**kif4 Kinesin family member 4, Danio rerio**

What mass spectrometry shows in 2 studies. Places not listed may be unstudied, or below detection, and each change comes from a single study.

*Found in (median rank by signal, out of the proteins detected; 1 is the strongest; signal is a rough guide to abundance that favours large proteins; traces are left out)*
atrium: #2000 of 5300 (1 study)
PAC2 cells: #3700 of 6400 (1 study)

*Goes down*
day 14 (stationary phase) vs day 8 (exponential phase), in zebrafish PAC2 embryonic cell line cultured cells: 2.9x (n=4)
day 28 (late stationary phase) vs day 4 (early exponential phase), in zebrafish PAC2 embryonic cell line cultured cells: 6.1x (n=3)
day 18 (early stationary phase) vs day 7 (mid-exponential phase), in zebrafish PAC2 embryonic cell line cultured cells: 5.3x (n=3)